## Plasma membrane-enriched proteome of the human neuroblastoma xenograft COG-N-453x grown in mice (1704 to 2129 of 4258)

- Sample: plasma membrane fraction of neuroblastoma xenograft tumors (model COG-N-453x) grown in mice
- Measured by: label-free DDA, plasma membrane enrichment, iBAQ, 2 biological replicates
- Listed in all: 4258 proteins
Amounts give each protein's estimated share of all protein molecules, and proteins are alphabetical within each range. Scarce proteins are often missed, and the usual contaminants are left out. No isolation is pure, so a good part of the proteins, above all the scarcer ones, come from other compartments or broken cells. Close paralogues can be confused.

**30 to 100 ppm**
gene	protein name	annotated in
ABCD3	ATP-binding cassette sub-family D member 3	peroxisome
ACAT2	Acetyl-CoA acetyltransferase, cytosolic	cytoplasm and cytosol
ACSL4	Long-chain-fatty-acid--CoA ligase 4	mitochondrion and peroxisome
ACTR1A	Alpha-centractin	cytoplasm and cytoskeleton
ADAM22	Disintegrin and metalloproteinase domain-containing protein 22	cell membrane and cell projection
ADSL	Adenylosuccinate lyase	
AEBP1	Adipocyte enhancer-binding protein 1	secreted and cytoplasm
AGO2	Protein argonaute-2	cytoplasm and p-body
AK1	Adenylate kinase isoenzyme 1	cytoplasm
ALDH2	Aldehyde dehydrogenase, mitochondrial	mitochondrion
ANXA7	Annexin A7	
AP1B1	AP-1 complex subunit beta-1	Golgi and cytoplasmic vesicle
AP2A1	AP-2 complex subunit alpha-1	cell membrane and membrane
AP3B2	AP-3 complex subunit beta-2	cytoplasmic vesicle and clathrin-coated vesicle membrane
ARCN1	Coatomer subunit delta	cytoplasm and Golgi
ARHGAP23	Rho GTPase-activating protein 23	
ARHGEF7	Rho guanine nucleotide exchange factor 7	cell junction and focal adhesion
ARL15	ADP-ribosylation factor-like protein 15	
ARMCX2	Armadillo repeat-containing X-linked protein 2	mitochondrion
ARMCX3	Armadillo repeat-containing X-linked protein 3	mitochondrion and cytoplasm
ARPC1B	Actin-related protein 2/3 complex subunit 1B	cytoplasm and cytoskeleton
ATL3	Atlastin-3	endoplasmic reticulum
ATOX1	Copper transport protein ATOX1	
ATP6AP1	V-type proton ATPase subunit S1	endoplasmic reticulum and cytoplasmic vesicle
C19orf25	UPF0449 protein C19orf25	
C2CD2L	Phospholipid transfer protein C2CD2L	endoplasmic reticulum and cell membrane
C2CD5	C2 domain-containing protein 5	cytoplasmic vesicle membrane and cytoplasm
CAMK4	Calcium/calmodulin-dependent protein kinase type IV	cytoplasm and nucleus
CD320	CD320 antigen	cell membrane
CD99L2	CD99 antigen-like protein 2	cell membrane and cell junction
CDK1	Cyclin-dependent kinase 1	nucleus and cytoplasm
CDK5RAP3	CDK5 regulatory subunit-associated protein 3	endoplasmic reticulum and cytoplasm
CDKAL1	Threonylcarbamoyladenosine tRNA methylthiotransferase	endoplasmic reticulum
CLCN3	H(+)/Cl(-) exchange transporter 3	early endosome membrane and late endosome membrane
CLCN6	H(+)/Cl(-) exchange transporter 6	late endosome membrane
CLDND1	Claudin domain-containing protein 1	cell junction and tight junction
CLIC4	Chloride intracellular channel protein 4	cytoplasm and cytoskeleton
CLPB	Mitochondrial disaggregase	mitochondrion
CLPP	ATP-dependent Clp protease proteolytic subunit, mitochondrial	mitochondrion
COPZ1	Coatomer subunit zeta-1	cytoplasm and Golgi
COX15	Heme A synthase COX15	mitochondrion
COX20	Cytochrome c oxidase assembly protein COX20, mitochondrial	mitochondrion
CSRP2	Cysteine and glycine-rich protein 2	nucleus
CTBP1	C-terminal-binding protein 1	cytoplasm and nucleus
CUX1	Protein CASP	Golgi
CYB5R1	NADH-cytochrome b5 reductase 1	membrane
CYFIP1	Cytoplasmic FMR1-interacting protein 1	cytoplasm and perinuclear region
CYP20A1	Cytochrome P450 20A1	membrane
DAG1	Dystroglycan 1	secreted and extracellular space
DCTN1	Dynactin subunit 1	cytoplasm and cytoskeleton
DEK	Protein DEK	nucleus
DHRS13	Dehydrogenase/reductase SDR family member 13	secreted
DHX9	ATP-dependent RNA helicase A	nucleus and nucleoplasm
DNAJC3	DnaJ homolog subfamily C member 3	endoplasmic reticulum
DNAJC7	DnaJ homolog subfamily C member 7	cytoplasm and nucleus
DPYSL3	Dihydropyrimidinase-related protein 3	cytoplasm and cell projection
DR1	Protein Dr1	nucleus
DTD1	D-aminoacyl-tRNA deacylase 1	nucleus and cytoplasm
DYNC1LI1	Cytoplasmic dynein 1 light intermediate chain 1	cytoplasm and chromosome
ECE1	Endothelin-converting enzyme 1	cell membrane
EEFSEC	Selenocysteine-specific elongation factor	cytoplasm and nucleus
EIF3C/EIF3CL	Eukaryotic translation initiation factor 3 subunit C	cytoplasm
EIF3H	Eukaryotic translation initiation factor 3 subunit H	cytoplasm
EIF3J	Eukaryotic translation initiation factor 3 subunit J	cytoplasm
EIF3M	Eukaryotic translation initiation factor 3 subunit M	cytoplasm
EIF4A2	Eukaryotic initiation factor 4A-II	
EIF4G1	Eukaryotic translation initiation factor 4 gamma 1	cytoplasm and nucleus
EMILIN1	EMILIN-1	secreted and extracellular space
ERG28	Ergosterol biosynthetic protein 28 homolog	endoplasmic reticulum
ERLIN1	Erlin-1	endoplasmic reticulum
EWSR1	RNA-binding protein EWS	nucleus and cytoplasm
FABP6	Gastrotropin	cytoplasm and membrane
FAM136A	Protein FAM136A	
FAM171A2	Protein FAM171A2	membrane
FIBP	Acidic fibroblast growth factor intracellular-binding protein	nucleus and endomembrane system
FKBP1A	Peptidyl-prolyl cis-trans isomerase FKBP1A	cytoplasm and cytosol
FKBP5	Peptidyl-prolyl cis-trans isomerase FKBP5	cytoplasm and nucleus
FOXRED1	FAD-dependent oxidoreductase domain-containing protein 1	mitochondrion
FUT8	Alpha-(1,6)-fucosyltransferase	Golgi
FZD2	Frizzled-2	membrane and cell membrane
GABRB3	Gamma-aminobutyric acid receptor subunit beta-3	postsynaptic cell membrane and cell membrane
GARS1	Glycine--tRNA ligase	cytoplasm and cell projection
GATD3	Glutamine amidotransferase-like class 1 domain-containing protein 3, mitochondrial	mitochondrion
GET4	Golgi to ER traffic protein 4 homolog	cytoplasm and cytosol
GGT7	Glutathione hydrolase 7	membrane
GNB3	Guanine nucleotide-binding protein G(I)/G(S)/G(T) subunit beta-3	
GRB2	Growth factor receptor-bound protein 2	nucleus and cytoplasm
GSTM3	Glutathione S-transferase Mu 3	cytoplasm
HGSNAT	Heparan-alpha-glucosaminide N-acetyltransferase	lysosome
HNRNPAB	Heterogeneous nuclear ribonucleoprotein A/B	nucleus and cytoplasm
HS6ST2	Heparan-sulfate 6-O-sulfotransferase 2	membrane
HVCN1	Voltage-gated hydrogen channel 1	cell membrane and apical cell membrane
IDH1	Isocitrate dehydrogenase [NADP] cytoplasmic	cytoplasm and cytosol
IGSF8	Immunoglobulin superfamily member 8	cell membrane
IKBIP	Inhibitor of nuclear factor kappa-B kinase-interacting protein	endoplasmic reticulum
ITGB2	Integrin beta-2	cell membrane and membrane raft
ITGB3	Integrin beta-3	cell membrane and cell projection
KARS1	Lysine--tRNA ligase	cytoplasm and cytosol
KCT2	Keratinocyte-associated transmembrane protein 2	membrane
KIAA1549	UPF0606 protein KIAA1549	membrane and cell projection
KIF26B	Kinesin-like protein KIF26B	cytoplasm and cytoskeleton
LASP1	LIM and SH3 domain protein 1	cytoplasm and cell cortex
LGALS3BP	Galectin-3-binding protein	secreted and extracellular space
LIMD2	LIM domain-containing protein 2	cytoplasm and nucleus
LIMS1	LIM and senescent cell antigen-like-containing domain protein 1	cell junction and focal adhesion
LMF2	Lipase maturation factor 2	endoplasmic reticulum
LMNB2	Lamin-B2	nucleus
LNPEP	Leucyl-cystinyl aminopeptidase	cell membrane and secreted
LONP1	Lon protease homolog, mitochondrial	mitochondrion
LPCAT2	Lysophosphatidylcholine acyltransferase 2	endoplasmic reticulum and Golgi
LRRC8C	Volume-regulated anion channel subunit LRRC8C	cell membrane and endoplasmic reticulum
MAB21L2	Protein mab-21-like 2	nucleus and cytoplasm
MAPK1	Mitogen-activated protein kinase 1	cytoplasm and cytoskeleton
MBOAT7	Membrane-bound acylglycerophosphatidylinositol O-acyltransferase MBOAT7	endoplasmic reticulum
MBP	Myelin basic protein	myelin membrane and nucleus
MCC	Colorectal mutant cancer protein	cell membrane and cell projection
MEAK7	MTOR-associated protein MEAK7	membrane and cytoplasm
MFSD11	UNC93-like protein MFSD11	membrane
MIA2	Melanoma inhibitory activity protein 2	endoplasmic reticulum
MINDY3	Ubiquitin carboxyl-terminal hydrolase MINDY-3	nucleus
MOB1A/MOB1B	MOB kinase activator 1A	
MRPL15	Large ribosomal subunit protein uL15m	mitochondrion
MRPL16	Large ribosomal subunit protein uL16m	mitochondrion
MRPL23	Large ribosomal subunit protein uL23m	mitochondrion
MRPL46	Large ribosomal subunit protein mL46	mitochondrion
MRPL48	Large ribosomal subunit protein mL48	mitochondrion
MRPS6	Small ribosomal subunit protein bS6m	mitochondrion
MRPS7	Small ribosomal subunit protein uS7m	mitochondrion
MTCH1	Mitochondrial carrier homolog 1	mitochondrion
MTX1	Metaxin-1	membrane and mitochondrion
MYL1	Myosin light chain 1/3, skeletal muscle isoform	
NAT14	Probable N-acetyltransferase 14	membrane
NCKAP1	Nck-associated protein 1	cell membrane and cell projection
NCS1	Neuronal calcium sensor 1	Golgi and postsynaptic density
NDC1	Nucleoporin NDC1	nucleus and nuclear pore complex
NFXL1	NF-X1-type zinc finger protein NFXL1	membrane
NRCAM	Neuronal cell adhesion molecule	cell membrane and cell projection
NUDT15	Nucleotide triphosphate diphosphatase NUDT15	
NUP155	Nuclear pore complex protein Nup155	nucleus and nuclear pore complex
NUP35	Nucleoporin NUP35	nucleus and nuclear pore complex
OS9	Protein OS-9	endoplasmic reticulum
OXA1L	Mitochondrial inner membrane protein OXA1L	mitochondrion
P4HA1	Prolyl 4-hydroxylase subunit alpha-1	endoplasmic reticulum
PGAP1	GPI inositol-deacylase	endoplasmic reticulum
PGM1	Phosphoglucomutase-1	cytoplasm
PLEKHA6	Pleckstrin homology domain-containing family A member 6	
PLEKHH3	Pleckstrin homology domain-containing family H member 3	
PLOD1	Procollagen-lysine,2-oxoglutarate 5-dioxygenase 1	rough endoplasmic reticulum membrane
PLOD3	Multifunctional procollagen lysine hydroxylase and glycosyltransferase LH3	rough endoplasmic reticulum and endoplasmic reticulum
PLPP6	Polyisoprenoid diphosphate/phosphate phosphohydrolase PLPP6	endoplasmic reticulum and nucleus
POFUT1	GDP-fucose protein O-fucosyltransferase 1	endoplasmic reticulum
PPA2	Inorganic pyrophosphatase 2, mitochondrial	mitochondrion
PPME1	Protein phosphatase methylesterase 1	
PPP1R7	Protein phosphatase 1 regulatory subunit 7	nucleus
PPP5C	Serine/threonine-protein phosphatase 5	nucleus and cytoplasm
PRKRA	Interferon-inducible double-stranded RNA-dependent protein kinase activator A	cytoplasm and perinuclear region
PSEN2	Presenilin-2	endoplasmic reticulum and Golgi
PSMD10	26S proteasome non-ATPase regulatory subunit 10	cytoplasm and nucleus
PSMF1	Proteasome inhibitor PI31 subunit	cytoplasm and endoplasmic reticulum
PTPA	Serine/threonine-protein phosphatase 2A activator	cytoplasm and nucleus
PTPN11	Tyrosine-protein phosphatase non-receptor type 11	cytoplasm and nucleus
PTPRA	Receptor-type tyrosine-protein phosphatase alpha	cell membrane and cell junction
QARS1	Glutamine--tRNA ligase	cytoplasm and cytosol
RAB23	Ras-related protein Rab-23	cell membrane and cytoplasm
RAB9A	Ras-related protein Rab-9A	cell membrane and endoplasmic reticulum
RFC2	Replication factor C subunit 2	nucleus
RFC3	Replication factor C subunit 3	nucleus
RFT1	Man(5)GlcNAc(2)-PP-dolichol translocation protein RFT1	endoplasmic reticulum
RHBDD2	Rhomboid domain-containing protein 2	Golgi
RNF170	E3 ubiquitin-protein ligase RNF170	endoplasmic reticulum
S100A6	Protein S100-A6	nucleus and cytoplasm
SCG5	Neuroendocrine protein 7B2	secreted
SEC11C	Signal peptidase complex catalytic subunit SEC11C	endoplasmic reticulum
SH3BGRL3	SH3 domain-binding glutamic acid-rich-like protein 3	cytoplasm and cytosol
SLC12A9	Solute carrier family 12 member 9	cell membrane and lysosome
SLC25A20	Mitochondrial carnitine/acylcarnitine carrier protein	mitochondrion
SLC37A4	Glucose-6-phosphate exchanger SLC37A4	endoplasmic reticulum
SLC7A14	Solute carrier family 7 member 14	lysosome
SNAP29	Synaptosomal-associated protein 29	cytoplasm and Golgi
SND1	Staphylococcal nuclease domain-containing protein 1	cytoplasm and nucleus
SNTB2	Beta-2-syntrophin	membrane and cytoplasmic vesicle
SPARC	SPARC	secreted and extracellular space
SRI	Sorcin	cytoplasm and sarcoplasmic reticulum membrane
SRP72	Signal recognition particle subunit SRP72	cytoplasm and endoplasmic reticulum
SRSF2/SRSF8	Serine/arginine-rich splicing factor 2	nucleus and nucleoplasm
ST6GALNAC5	Alpha-N-acetylgalactosaminide alpha-2,6-sialyltransferase 5	Golgi
STARD3	StAR-related lipid transfer protein 3	late endosome membrane
STARD3NL	STARD3 N-terminal-like protein	late endosome membrane
SULF2	Extracellular sulfatase Sulf-2	endoplasmic reticulum and Golgi
TAGLN2	Transgelin-2	
TBCD	Tubulin-specific chaperone D	cell junction and tight junction
TENM3	Teneurin-3	cell membrane and cell projection
TENM4	Teneurin-4	cell membrane and cell projection
TMEFF1	Tomoregulin-1	cell membrane
TMEM132A	Transmembrane protein 132A	Golgi and endoplasmic reticulum
TMEM9B	Transmembrane protein 9B	lysosome and early endosome membrane
TPP2	Tripeptidyl-peptidase 2	cytoplasm and nucleus
TSPYL5	Testis-specific Y-encoded-like protein 5	
TTLL12	Tubulin--tyrosine ligase-like protein 12	cytoplasm and midbody
TUSC3	Dolichyl-diphosphooligosaccharide--protein glycosyltransferase subunit TUSC3	endoplasmic reticulum
TVP23B/TVP23C	Golgi apparatus membrane protein TVP23 homolog B	membrane
UBA52/UBB/UBC	Ubiquitin-ribosomal protein eL40 fusion protein	cytoplasm and nucleus
UBE2K	Ubiquitin-conjugating enzyme E2 K	cytoplasm
UBTF	Nucleolar transcription factor 1	nucleus and nucleolus
UBXN1	UBX domain-containing protein 1	cytoplasm
UCHL5	Ubiquitin carboxyl-terminal hydrolase isozyme L5	cytoplasm and nucleus
VAT1L	Synaptic vesicle membrane protein VAT-1 homolog-like	
VTI1A	Vesicle transport through interaction with t-SNAREs homolog 1A	cytoplasmic vesicle and Golgi
WASF1	Actin-binding protein WASF1	cytoplasm and cytoskeleton
YME1L1	ATP-dependent zinc metalloprotease YME1L1	mitochondrion
ZDHHC3	Palmitoyltransferase ZDHHC3	Golgi
ZNF207	BUB3-interacting and GLEBS motif-containing protein ZNF207	nucleus and chromosome
ZW10	Centromere/kinetochore protein zw10 homolog	cytoplasm and endoplasmic reticulum

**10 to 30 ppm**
symbol	description	annotated in
AAAS	Aladin	nucleus and nuclear pore complex
AARS1	Alanine--tRNA ligase, cytoplasmic	cytoplasm and nucleus
ABCF1	ATP-binding cassette sub-family F member 1	cytoplasm and nucleus
ABI1	Abl interactor 1	cytoplasm and nucleus
ACADM	Medium-chain specific acyl-CoA dehydrogenase, mitochondrial	mitochondrion
ACTN1	Alpha-actinin-1	cytoplasm and cytoskeleton
ACTR1B	Beta-centractin	cytoplasm and cytoskeleton
ADCY6	Adenylate cyclase type 6	cell membrane and cell projection
ADSS2	Adenylosuccinate synthetase isozyme 2	cytoplasm and mitochondrion
AFG3L2	Mitochondrial inner membrane m-AAA protease component AFG3L2	mitochondrion
ALG3	Dol-P-Man:Man(5)GlcNAc(2)-PP-Dol alpha-1,3-mannosyltransferase	endoplasmic reticulum
ANKRD46	Ankyrin repeat domain-containing protein 46	membrane
AP3M1	AP-3 complex subunit mu-1	Golgi and cytoplasmic vesicle membrane
API5	Apoptosis inhibitor 5	nucleus and cytoplasm
ARMCX1	Armadillo repeat-containing X-linked protein 1	mitochondrion
ATP2B2	Plasma membrane calcium-transporting ATPase 2	cell membrane and synapse
ATP6V0A2	V-type proton ATPase 116 kDa subunit a 2	cell membrane and endosome membrane
ATP6V0C	V-type proton ATPase 16 kDa proteolipid subunit c	cytoplasmic vesicle and clathrin-coated vesicle membrane
B3GALNT1	UDP-GalNAc:beta-1,3-N-acetylgalactosaminyltransferase 1	Golgi
B4GALT4	Beta-1,4-galactosyltransferase 4	Golgi and secreted
BCAP29	B-cell receptor-associated protein 29	endoplasmic reticulum
BCAT1	Branched-chain-amino-acid aminotransferase, cytosolic	cytoplasm
C2orf72	Uncharacterized protein C2orf72	
CAMK2G	Calcium/calmodulin-dependent protein kinase type II subunit gamma	sarcoplasmic reticulum membrane
CAPN5	Calpain-5	
CCDC90B	Coiled-coil domain-containing protein 90B, mitochondrial	mitochondrion
CD58	Lymphocyte function-associated antigen 3	cell membrane
CD63	CD63 antigen	cell membrane and lysosome
CERK	Ceramide kinase	cytoplasm and cell membrane
CHMP2A	Charged multivesicular body protein 2a	late endosome membrane and nucleus
CHRNB4	Neuronal acetylcholine receptor subunit beta-4	synaptic cell membrane and cell membrane
CKAP5	Cytoskeleton-associated protein 5	cytoplasm and cytoskeleton
CNDP2	Cytosolic non-specific dipeptidase	cytoplasm
COA7	Cytochrome c oxidase assembly factor 7	mitochondrion
COMMD3	COMM domain-containing protein 3	cytoplasm and nucleus
COPG1	Coatomer subunit gamma-1	cytoplasm and Golgi
CORO1A	Coronin-1A	cytoplasm and cytoskeleton
CPXM1	Probable carboxypeptidase X1	secreted
CRKL	Crk-like protein	
CSNK1G1	Casein kinase I isoform gamma-1	cytoplasm
CSNK1G3	Casein kinase I isoform gamma-3	cytoplasm
CSNK2A2	Casein kinase II subunit alpha'	nucleus and cytoplasm
CTTN	Src substrate cortactin	cytoplasm and cytoskeleton
CUL5	Cullin-5	nucleus
DCHS1	Protocadherin-16	cell membrane
DECR1	2,4-dienoyl-CoA reductase [(3E)-enoyl-CoA-producing], mitochondrial	mitochondrion
DERL1	Derlin-1	endoplasmic reticulum
DGKE	Diacylglycerol kinase epsilon	membrane and cytoplasm
DHCR24	Delta(24)-sterol reductase	endoplasmic reticulum and Golgi
DNAJB1	DnaJ homolog subfamily B member 1	cytoplasm and nucleus
DPP7	Dipeptidyl peptidase 2	lysosome and cytoplasmic vesicle
DPY19L3	Protein C-mannosyl-transferase DPY19L3	endoplasmic reticulum
DTYMK	Thymidylate kinase	
ECHS1	Enoyl-CoA hydratase, mitochondrial	mitochondrion
ECI1	Enoyl-CoA delta isomerase 1, mitochondrial	mitochondrion
EIF3E	Eukaryotic translation initiation factor 3 subunit E	cytoplasm and nucleus
EIF3K	Eukaryotic translation initiation factor 3 subunit K	nucleus and cytoplasm
ELOVL1	Very long chain fatty acid elongase 1	endoplasmic reticulum
EPHB3	Ephrin type-B receptor 3	cell membrane and cell projection
EPS15	Epidermal growth factor receptor substrate 15	cytoplasm and cell membrane
ERBIN	Erbin	cell junction and hemidesmosome
EXOSC6	Exosome complex component MTR3	cytoplasm and nucleus
EZR	Ezrin	apical cell membrane and cell projection
FAM8A1	Protein FAM8A1	membrane
FGB	Fibrinogen beta chain	secreted
FNDC3A	Fibronectin type-III domain-containing protein 3A	Golgi
G3BP1	Ras GTPase-activating protein-binding protein 1	cytoplasm and cytosol
GGCT	Gamma-glutamylcyclotransferase	
GHDC	GH3 domain-containing protein	endoplasmic reticulum and nucleus
GLA	Alpha-galactosidase A	lysosome
GLB1	Beta-galactosidase	lysosome and cytoplasm
GLB1L2	Beta-galactosidase-1-like protein 2	secreted
GLUL	Glutamine synthetase	cytoplasm and cytosol
GMPS	GMP synthase [glutamine-hydrolyzing]	cytoplasm and cytosol
GNG8	Guanine nucleotide-binding protein G(I)/G(S)/G(O) subunit gamma-8	cell membrane
GOLGB1	Golgin subfamily B member 1	Golgi
GOLPH3	Golgi phosphoprotein 3	Golgi and mitochondrion
GPAT4	Glycerol-3-phosphate acyltransferase 4	endoplasmic reticulum
GRAMD4	GRAM domain-containing protein 4	mitochondrion and endoplasmic reticulum
GRK6	G protein-coupled receptor kinase 6	membrane
GSN	Gelsolin	cytoplasm and cytoskeleton
GSTO1	Glutathione S-transferase omega-1	cytoplasm and cytosol
HAT1	Histone acetyltransferase type B catalytic subunit	nucleus and mitochondrion
HAX1	HCLS1-associated protein X-1	mitochondrion and endoplasmic reticulum
HINT2	Adenosine 5'-monophosphoramidase HINT2	mitochondrion
HINT3	Adenosine 5'-monophosphoramidase HINT3	cytoplasm and nucleus
HLA-DRA/HLA-DQA2	HLA class II histocompatibility antigen, DR alpha chain	cell membrane and endoplasmic reticulum
HNRNPF	Heterogeneous nuclear ribonucleoprotein F	nucleus and nucleoplasm
HUWE1	E3 ubiquitin-protein ligase HUWE1	cytoplasm and nucleus
HYPK	Huntingtin-interacting protein K	nucleus and cytoplasm
IMPA1	Inositol monophosphatase 1	cytoplasm
ISYNA1	Inositol-3-phosphate synthase 1	cytoplasm
ITM2B	Integral membrane protein 2B	Golgi and cell membrane
KDSR	3-ketodihydrosphingosine reductase	endoplasmic reticulum
KGD4	Alpha-ketoglutarate dehydrogenase component 4	mitochondrion
KIF2A	Kinesin-like protein KIF2A	cytoplasm and cytoskeleton
KPNA3	Importin subunit alpha-4	cytoplasm and nucleus
LCP1	Plastin-2	cytoplasm and cytoskeleton
LRRC8D	Volume-regulated anion channel subunit LRRC8D	cell membrane and endoplasmic reticulum
LSM8	U6 snRNA-associated Sm-like protein LSm8	nucleus
LY6H	Lymphocyte antigen 6H	cell membrane
MAD2L1	Mitotic spindle assembly checkpoint protein MAD2A	nucleus and chromosome
MINPP1	Multiple inositol polyphosphate phosphatase 1	endoplasmic reticulum and secreted
MRC1	Macrophage mannose receptor 1	endosome membrane and cell membrane
MRPL1	Large ribosomal subunit protein uL1m	mitochondrion
MRPL18	Large ribosomal subunit protein uL18m	mitochondrion
MRPL20	Large ribosomal subunit protein bL20m	mitochondrion
MRPL3	Large ribosomal subunit protein uL3m	mitochondrion
MRPL54	Large ribosomal subunit protein mL54	mitochondrion
MRPL55	Large ribosomal subunit protein mL55	mitochondrion
MRPS31	Small ribosomal subunit protein mS31	mitochondrion
MRPS9	Small ribosomal subunit protein uS9m	mitochondrion
MTAP	S-methyl-5'-thioadenosine phosphorylase	cytoplasm and nucleus
MTFP1	Mitochondrial fission process protein 1	mitochondrion
MYCBP	c-Myc-binding protein	cytoplasm and nucleus
MYG1	MYG1 exonuclease	nucleus and nucleoplasm
NAMPT	Nicotinamide phosphoribosyltransferase	nucleus and cytoplasm
NANS	N-acetylneuraminate-9-phosphate synthase	
NHERF1	Na(+)/H(+) exchange regulatory cofactor NHE-RF1	cytoplasm and apical cell membrane
NOP58	Nucleolar protein 58	nucleus and nucleolus
NPY2R	Neuropeptide Y receptor type 2	cell membrane
NUDT1	Oxidized purine nucleoside triphosphate hydrolase	cytoplasm and cytosol
NUDT21	Cleavage and polyadenylation specificity factor subunit 5	nucleus and cytoplasm
OGFOD3	2-oxoglutarate and iron-dependent oxygenase domain-containing protein 3	membrane
ORAI2	Protein orai-2	cell membrane
PARVA	Alpha-parvin	cell junction and focal adhesion
PCDHB14	Protocadherin beta-14	cell membrane
PCMT1	Protein-L-isoaspartate(D-aspartate) O-methyltransferase	cytoplasm and cytosol
PEA15	Astrocytic phosphoprotein PEA-15	cytoplasm
PGAP4	GPI-N-acetylgalactosamine transferase PGAP4	Golgi
PGLS	6-phosphogluconolactonase	cytoplasm
PHOX2A	Paired mesoderm homeobox protein 2A	nucleus
PIGT	GPI-anchor transamidase component PIGT	endoplasmic reticulum
PIP4K2B	Phosphatidylinositol 5-phosphate 4-kinase type-2 beta	endoplasmic reticulum and cell membrane
POPDC1	Popeye domain-containing protein 1	lateral cell membrane and cell junction
PPAT	Amidophosphoribosyltransferase	
PPFIA3	Liprin-alpha-3	cytoplasm and cytoplasmic vesicle
PPIC	Peptidyl-prolyl cis-trans isomerase C	cytoplasm
PPM1L	Protein phosphatase 1L	membrane
PREP	Prolyl endopeptidase	cytoplasm
PRKAR2A	cAMP-dependent protein kinase type II-alpha regulatory subunit	cytoplasm and cell membrane
PRKAR2B	cAMP-dependent protein kinase type II-beta regulatory subunit	cytoplasm and cell membrane
PRMT5	Protein arginine N-methyltransferase 5	cytoplasm and nucleus
PSAT1	Phosphoserine aminotransferase	
PSMD8	26S proteasome non-ATPase regulatory subunit 8	
PSPC1	Paraspeckle component 1	nucleus and nucleolus
PTPRF	Receptor-type tyrosine-protein phosphatase F	membrane
PYCR2	Pyrroline-5-carboxylate reductase 2	cytoplasm and mitochondrion
RAB11A	Ras-related protein Rab-11A	cell membrane and endosome membrane
RANGAP1	Ran GTPase-activating protein 1	cytoplasm and nucleus
RAP1GDS1	Rap1 GTPase-GDP dissociation stimulator 1	cytoplasm and cytosol
RBM39	RNA-binding protein 39	nucleus
RETREG3	Reticulophagy regulator 3	endoplasmic reticulum
RMDN3	Regulator of microtubule dynamics protein 3	mitochondrion and cytoplasm
RNASEH2A	Ribonuclease H2 subunit A	nucleus
RNF121	E3 ubiquitin ligase RNF121	endoplasmic reticulum
RRAS	Ras-related protein R-Ras	cell membrane
RTN4R	Reticulon-4 receptor	cell membrane and membrane raft
SCN3B	Sodium channel regulatory subunit beta-3	cell membrane
SDC2	Syndecan-2	membrane
SEC16A	Protein transport protein Sec16A	endoplasmic reticulum and Golgi
SEMA4C	Semaphorin-4C	postsynaptic density membrane and cytoplasmic vesicle
SF3B6	Splicing factor 3B subunit 6	nucleus
SH3BGRL	Adapter SH3BGRL	cytoplasm and cytosol
SH3GLB2	Endophilin-B2	cytoplasm
SLC18A1	Chromaffin granule amine transporter	cytoplasmic vesicle and secretory vesicle membrane
SLC25A12	Electrogenic aspartate/glutamate antiporter SLC25A12, mitochondrial	mitochondrion
SLC25A15	Mitochondrial ornithine transporter 1	mitochondrion
SLC43A2	Large neutral amino acids transporter small subunit 4	cell membrane and basolateral cell membrane
SLC4A8	Electroneutral sodium bicarbonate exchanger 1	apical cell membrane and basolateral cell membrane
SMARCA5	SWI/SNF-related matrix-associated actin-dependent regulator of chromatin subfamily A member 5	nucleus and chromosome
SMS	Spermine synthase	
SNX27	Sorting nexin-27	early endosome membrane and cytoplasm
SNX5	Sorting nexin-5	endosome and early endosome
SQLE	Squalene monooxygenase	microsome membrane and endoplasmic reticulum
SRP68	Signal recognition particle subunit SRP68	cytoplasm and nucleus
SSRP1	FACT complex subunit SSRP1	nucleus and nucleolus
STEAP3	Metalloreductase STEAP3	endosome membrane
STIM1	Stromal interaction molecule 1	cell membrane and endoplasmic reticulum
STK39	STE20/SPS1-related proline-alanine-rich protein kinase	cytoplasm and nucleus
STX18	Syntaxin-18	endoplasmic reticulum and Golgi
SUPT16H	FACT complex subunit SPT16	nucleus and chromosome
TAGLN3	Transgelin-3	
TAPT1	Transmembrane anterior posterior transformation protein 1 homolog	cytoplasm and cytoskeleton
TCTA	T-cell leukemia translocation-altered gene protein	membrane
TIMM44	Mitochondrial import inner membrane translocase subunit TIM44	mitochondrion
TIMM8B	Mitochondrial import inner membrane translocase subunit Tim8 B	mitochondrion
TIPRL	TIP41-like protein	cytoplasm
TLCD3B	Ceramide synthase	Golgi and endoplasmic reticulum
TMEM120B	Transmembrane protein 120B	nucleus
TMEM126A	Transmembrane protein 126A	mitochondrion
TMEM127	Transmembrane protein 127	cell membrane and cytoplasm
TMEM245	Transmembrane protein 245	membrane
TOMM7	Mitochondrial import receptor subunit TOM7 homolog	mitochondrion
TPM2	Tropomyosin beta chain	cytoplasm and cytoskeleton
TUBB6	Tubulin beta-6 chain	cytoplasm and cytoskeleton
TXNDC17	Thioredoxin domain-containing protein 17	cytoplasm
U2AF2	Splicing factor U2AF 65 kDa subunit	nucleus
UBA5	Ubiquitin-like modifier-activating enzyme 5	cytoplasm and nucleus
UBL4A	Ubiquitin-like protein 4A	cytoplasm and cytosol
UGDH	UDP-glucose 6-dehydrogenase	
UMPS	Uridine 5'-monophosphate synthase	
UNC45A	Protein unc-45 homolog A	cytoplasm and perinuclear region
USP14	Ubiquitin carboxyl-terminal hydrolase 14	cytoplasm and cell membrane
VLDLR	Very low-density lipoprotein receptor	cell membrane and membrane
VPS26A	Vacuolar protein sorting-associated protein 26A	cytoplasm and endosome membrane
VPS4A	Vacuolar protein sorting-associated protein 4A	late endosome membrane and midbody
WDR12	Ribosome biogenesis protein WDR12	nucleus and nucleolus
XPO7	Exportin-7	cytoplasm and nucleus
YES1	Tyrosine-protein kinase Yes	cell membrane and cytoplasm
ZDHHC17	Palmitoyltransferase ZDHHC17	Golgi and cytoplasmic vesicle membrane
ZDHHC5	Palmitoyltransferase ZDHHC5	cell membrane and synapse
ZNF512	Zinc finger protein 512	nucleus